# Oryza sativa OsJ_19328 (Starch synthase, chloroplastic/amyloplastic)

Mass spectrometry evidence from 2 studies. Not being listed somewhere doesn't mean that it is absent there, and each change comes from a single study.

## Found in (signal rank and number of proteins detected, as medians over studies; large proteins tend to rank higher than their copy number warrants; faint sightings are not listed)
- seed  no. 1600 of 6000 (1 study)
- leaf  no. 4100 of 7700 (2 studies, 3900 to 4300)

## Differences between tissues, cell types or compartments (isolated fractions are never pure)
- seed vs leaf, in Oryza sativa: 3.2× higher (n=3)